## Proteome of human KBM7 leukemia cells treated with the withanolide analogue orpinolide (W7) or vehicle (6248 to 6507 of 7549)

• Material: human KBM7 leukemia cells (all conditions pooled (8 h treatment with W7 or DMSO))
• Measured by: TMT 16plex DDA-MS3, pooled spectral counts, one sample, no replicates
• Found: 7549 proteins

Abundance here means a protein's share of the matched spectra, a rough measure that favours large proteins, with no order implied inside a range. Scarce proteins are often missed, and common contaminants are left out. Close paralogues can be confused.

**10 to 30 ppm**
• ACOX3 – Peroxisomal acyl-coenzyme A oxidase 3
• ACSS2 – Acetyl-coenzyme A synthetase, cytoplasmic
• ACYP2 – Acylphosphatase-2
• ADAT2 – tRNA-specific adenosine deaminase 2
• ADGRG5 – Adhesion G-protein coupled receptor G5
• ADIPOR1 – Adiponectin receptor protein 1
• ADPRH – ADP-ribosylhydrolase ARH1
• AIF1 – Allograft inflammatory factor 1
• AIFM2 – Ferroptosis suppressor protein 1
• ANAPC4 – Anaphase-promoting complex subunit 4
• AP1S1 – AP-1 complex subunit sigma-1A
• AP1S2 – AP-1 complex subunit sigma-2
• AP5S1 – AP-5 complex subunit sigma-1
• ARMCX5 – Armadillo repeat-containing X-linked protein 5
• ASB6 – Ankyrin repeat and SOCS box protein 6
• ASTE1 – Single-strand DNA endonuclease ASTE1
• ATG13 – Autophagy-related protein 13
• ATN1 – Atrophin-1
• ATXN1L – Ataxin-1-like
• BANP – Protein BANP
• BCL2 – Apoptosis regulator Bcl-2
• BOD1 – Biorientation of chromosomes in cell division protein 1
• BORCS5 – BLOC-1-related complex subunit 5
• BRI3BP – BRI3-binding protein
• BTN3A2 – Butyrophilin subfamily 3 member A2
• C19orf53 – Leydig cell tumor 10 kDa protein homolog
• CAMKV – CaM kinase-like vesicle-associated protein
• CARHSP1 – Calcium-regulated heat-stable protein 1
• CASP7 – Caspase-7
• CCDC134 – Coiled-coil domain-containing protein 134
• CCDC167 – Coiled-coil domain-containing protein 167
• CCDC174 – Coiled-coil domain-containing protein 174
• CCDC61 – Centrosomal protein CCDC61
• CCDC85B – Coiled-coil domain-containing protein 85B
• CCND2 – G1/S-specific cyclin-D2
• CCNL2 – Cyclin-L2
• CD3D – T-cell surface glycoprotein CD3 delta chain
• CD46 – Membrane cofactor protein
• CD81 – CD81 antigen
• CDCA5 – Sororin
• CDT1 – DNA replication factor Cdt1
• CELSR2 – Cadherin EGF LAG seven-pass G-type receptor 2
• CEP162 – Centrosomal protein of 162 kDa
• CHMP6 – Charged multivesicular body protein 6
• CLCN6 – H(+)/Cl(-) exchange transporter 6
• COX18 – Cytochrome c oxidase assembly protein COX18, mitochondrial
• COX7A2L – Cytochrome c oxidase subunit 7A2-like, mitochondrial
• CPNE7 – Copine-7
• CPQ – Carboxypeptidase Q
• CRYGD – Gamma-crystallin D
• CTSF – Cathepsin F
• CTSH – Pro-cathepsin H
• CTSL – Procathepsin L
• CYTH3 – Cytohesin-3
• DENND5A – DENN domain-containing protein 5A
• DGCR6 – Protein DGCR6
• DNAJC25 – DnaJ homolog subfamily C member 25
• DPH6 – Diphthine--ammonia ligase
• DR1 – Protein Dr1
• DYM – Dymeclin
• E2F5 – Transcription factor E2F5
• E4F1 – Transcription factor E4F1
• ELK1 – ETS domain-containing protein Elk-1
• ELOVL1 – Very long chain fatty acid elongase 1
• ELP5 – Elongator complex protein 5
• ENTPD5 – Nucleoside diphosphate phosphatase ENTPD5
• EPDR1 – Mammalian ependymin-related protein 1
• ETV3 – ETS translocation variant 3
• EVI5L – EVI5-like protein
• EXOC3L2 – Exocyst complex component 3-like protein 2
• FANCG – Fanconi anemia group G protein
• FBXO4 – F-box only protein 4
• FBXO41 – F-box only protein 41
• FBXO45 – F-box/SPRY domain-containing protein 1
• FIS1 – Mitochondrial fission 1 protein
• FLYWCH2 – FLYWCH family member 2
• FN1 – Fibronectin
• FNTB – Protein farnesyltransferase subunit beta
• FOXM1 – Forkhead box protein M1
• FURIN – Furin
• GAS2L3 – GAS2-like protein 3
• GEMIN7 – Gem-associated protein 7
• GFER – FAD-linked sulfhydryl oxidase ALR
• GNG2 – Guanine nucleotide-binding protein G(I)/G(S)/G(O) subunit gamma-2
• GOLT1B – Vesicle transport protein GOT1B
• GORAB – RAB6-interacting golgin
• GPN1 – GPN-loop GTPase 1
• GRB10 – Growth factor receptor-bound protein 10
• GSTZ1 – Maleylacetoacetate isomerase
• GTF2A2 – Transcription initiation factor IIA subunit 2
• HCK – Tyrosine-protein kinase HCK
• HDAC10 – Polyamine deacetylase HDAC10
• HERPUD1 – Homocysteine-responsive endoplasmic reticulum-resident ubiquitin-like domain member 1 protein
• HLA-DPA1 – HLA class II histocompatibility antigen, DP alpha 1 chain
• HMGN4 – High mobility group nucleosome-binding domain-containing protein 4
• HOMER3 – Homer protein homolog 3
• HSPBAP1 – HSPB1-associated protein 1
• IER3IP1 – Immediate early response 3-interacting protein 1
• IFT57 – Intraflagellar transport protein 57 homolog
• IGFBP4 – Insulin-like growth factor-binding protein 4
• IL9R – Interleukin-9 receptor
• INTS12 – Integrator complex subunit 12
• ITPRIP – Inositol 1,4,5-trisphosphate receptor-interacting protein
• KDM8 – Bifunctional peptidase and arginyl-hydroxylase JMJD5
• KDSR – 3-ketodihydrosphingosine reductase
• KLF16 – Krueppel-like factor 16
• LIN7C – Protein lin-7 homolog C
• LIPA – Lysosomal acid lipase/cholesteryl ester hydrolase
• LMAN2L – VIP36-like protein
• LRP10 – Low-density lipoprotein receptor-related protein 10
• LTBR – Tumor necrosis factor receptor superfamily member 3
• LYRM7 – Complex III assembly factor LYRM7
• MAP3K21 – Mitogen-activated protein kinase kinase kinase 21
• MAU2 – MAU2 chromatid cohesion factor homolog
• MBIP – MAP3K12-binding inhibitory protein 1
• MBOAT2 – Membrane-bound glycerophospholipid O-acyltransferase 2
• MCAT – Malonyl-CoA-acyl carrier protein transacylase, mitochondrial
• MDK – Midkine
• MED19 – Mediator of RNA polymerase II transcription subunit 19
• MEIS2 – Homeobox protein Meis2
• METTL26 – Methyltransferase-like 26
• MGMT – Methylated-DNA--protein-cysteine methyltransferase
• Mgu – Uroporphyrinogen-III synthase
• MIER2 – Mesoderm induction early response protein 2
• MIS12 – Protein MIS12 homolog
• MLXIP – MLX-interacting protein
• MNT – Max-binding protein MNT
• MON1A – Vacuolar fusion protein MON1 homolog A
• MPC2 – Mitochondrial pyruvate carrier 2
• MPHOSPH9 – M-phase phosphoprotein 9
• MRPL19 – Large ribosomal subunit protein bL19m
• MRPS10 – Small ribosomal subunit protein uS10m
• MSL1 – Male-specific lethal 1 homolog
• MSRB2 – Methionine-R-sulfoxide reductase B2, mitochondrial
• MTFMT – Methionyl-tRNA formyltransferase, mitochondrial
• MYORG – Myogenesis-regulating glycosidase
• MZT2B – Mitotic-spindle organizing protein 2B
• NDFIP1 – NEDD4 family-interacting protein 1
• NDUFAF8 – NADH dehydrogenase [ubiquinone] 1 alpha subcomplex assembly factor 8
• NDUFB3 – NADH dehydrogenase [ubiquinone] 1 beta subcomplex subunit 3
• NDUFC1 – NADH dehydrogenase [ubiquinone] 1 subunit C1, mitochondrial
• NEGR1 – Neuronal growth regulator 1
• NEIL2 – Endonuclease 8-like 2
• NEMP1 – Nuclear envelope integral membrane protein 1
• NEU3 – Sialidase-3
• NFE2L1 – Endoplasmic reticulum membrane sensor NFE2L1
• NFE2L3 – Nuclear factor erythroid 2-related factor 3
• NKIRAS2 – NF-kappa-B inhibitor-interacting Ras-like protein 2
• NLRP1 – NACHT, LRR and PYD domains-containing protein 1
• NOL12 – Nucleolar protein 12
• NRM – Nurim
• OSGEPL1 – tRNA N6-adenosine threonylcarbamoyltransferase, mitochondrial
• P2RX4 – P2X purinoceptor 4
• PACS2 – Phosphofurin acidic cluster sorting protein 2
• PDZD11 – PDZ domain-containing protein 11
• PEA15 – Astrocytic phosphoprotein PEA-15
• PHC3 – Polyhomeotic-like protein 3
• PHF19 – PHD finger protein 19
• PHLDB3 – Pleckstrin homology-like domain family B member 3
• PIGN – GPI ethanolamine phosphate transferase 1
• PIGX – GPI alpha-1,4-mannosyltransferase I, stabilizing subunit
• PLCXD1 – PI-PLC X domain-containing protein 1
• POLE2 – DNA polymerase epsilon subunit 2
• POLK – DNA polymerase kappa
• POMGNT2 – Protein O-linked-mannose beta-1,4-N-acetylglucosaminyltransferase 2
• POTEI – POTE ankyrin domain family member I
• PPCS – Phosphopantothenate--cysteine ligase
• PPP2R2D – Serine/threonine-protein phosphatase 2A 55 kDa regulatory subunit B delta isoform
• PTGR3 – Prostaglandin reductase 3
• PTTG1IP – Pituitary tumor-transforming gene 1 protein-interacting protein
• PYGO1 – Pygopus homolog 1
• RAB44 – Ras-related protein Rab-44
• RAD1 – Cell cycle checkpoint protein RAD1
• RBM4 – RNA-binding protein 4
• RCBTB1 – RCC1 and BTB domain-containing protein 1
• RELT – Tumor necrosis factor receptor superfamily member 19L
• RFWD3 – E3 ubiquitin-protein ligase RFWD3
• RGS19 – Regulator of G-protein signaling 19
• RHBDD2 – Rhomboid domain-containing protein 2
• RHOC – Rho-related GTP-binding protein RhoC
• RINL – Ras and Rab interactor-like protein
• RP9 – Retinitis pigmentosa 9 protein
• RPL26L1 – Ribosomal protein uL24-like
• RTN1 – Reticulon-1
• RUNDC1 – RUN domain-containing protein 1
• S100A4 – Protein S100-A4
• SAP30L – Histone deacetylase complex subunit SAP30L
• SELENOW – Selenoprotein W
• SEPSECS – O-phosphoseryl-tRNA(Sec) selenium transferase
• SERGEF – Secretion-regulating guanine nucleotide exchange factor
• SERINC3 – Serine incorporator 3
• SF3B6 – Splicing factor 3B subunit 6
• SFMBT2 – Scm-like with four MBT domains protein 2
• SH3BP5L – SH3 domain-binding protein 5-like
• SH3PXD2A – SH3 and PX domain-containing protein 2A
• SHQ1 – Protein SHQ1 homolog
• SIDT2 – SID1 transmembrane family member 2
• SIX1 – Homeobox protein SIX1
• SKIL – Ski-like protein
• SLAMF1 – Signaling lymphocytic activation molecule
• SLAMF6 – SLAM family member 6
• SLC15A4 – Solute carrier family 15 member 4
• SLC16A7 – Monocarboxylate transporter 2
• SLC19A1 – Reduced folate transporter
• SLC35F2 – Solute carrier family 35 member F2
• SLC37A4 – Glucose-6-phosphate exchanger SLC37A4
• SLC43A3 – Equilibrative nucleobase transporter 1
• SLC7A6OS – Probable RNA polymerase II nuclear localization protein SLC7A6OS
• SP2 – Transcription factor Sp2
• SPRYD4 – SPRY domain-containing protein 4
• SRF – Serum response factor
• SRGN – Serglycin
• SRR – Serine racemase
• SRSF8 – Serine/arginine-rich splicing factor 8
• SSBP2 – Single-stranded DNA-binding protein 2
• ST7 – Suppressor of tumorigenicity 7 protein
• STAR – Steroidogenic acute regulatory protein, mitochondrial
• SULT1A3 – Sulfotransferase 1A3
• TADA1 – Transcriptional adapter 1
• TBC1D12 – TBC1 domain family member 12
• TIMM17A – Mitochondrial import inner membrane translocase subunit Tim17-A
• TIMM21 – Mitochondrial import inner membrane translocase subunit Tim21
• TLE5 – TLE family member 5
• TMEM131 – Transmembrane protein 131
• TMEM164 – Transmembrane protein 164
• TMEM179B – Transmembrane protein 179B
• TMEM222 – Transmembrane protein 222
• TMTC3 – Protein O-mannosyl-transferase TMTC3
• TNFRSF1B – Tumor necrosis factor receptor superfamily member 1B
• TOMM5 – Mitochondrial import receptor subunit TOM5 homolog
• TOR1A – Torsin-1A
• TPK1 – Thiamine pyrophosphokinase 1
• TRAF7 – E3 ubiquitin-protein ligase TRAF7
• TRAM2 – Translocating chain-associated membrane protein 2
• TRAPPC13 – Trafficking protein particle complex subunit 13
• TRIM3 – Tripartite motif-containing protein 3
• TRIM35 – E3 ubiquitin-protein ligase TRIM35
• TRMT44 – Probable tRNA (uracil-O(2)-)-methyltransferase
• TSC22D3 – TSC22 domain family protein 3
• TSPAN15 – Tetraspanin-15
• TSPO – Translocator protein
• TTBK2 – Tau-tubulin kinase 2
• TXNDC9 – Thioredoxin domain-containing protein 9
• UBE2A – Ubiquitin-conjugating enzyme E2 A
• UBE2D1 – Ubiquitin-conjugating enzyme E2 D1
• ULBP1 – UL16-binding protein 1
• UMAD1 – UBAP1-MVB12-associated (UMA)-domain containing protein 1
• UXS1 – UDP-glucuronic acid decarboxylase 1
• WASH6P – WAS protein family homolog 6
• WASHC3 – WASH complex subunit 3
• WBP2 – WW domain-binding protein 2
• YJU2B – Probable splicing factor YJU2B
• ZBTB7A – Zinc finger and BTB domain-containing protein 7A
• ZFHX3 – Zinc finger homeobox protein 3
• ZFP64 – Zinc finger protein 64
• ZGRF1 – 5'-3' DNA helicase ZGRF1
• ZNF124 – Zinc finger protein 124
• ZNF428 – Zinc finger protein 428
• ZNF562 – Zinc finger protein 562
• ZNHIT3 – Zinc finger HIT domain-containing protein 3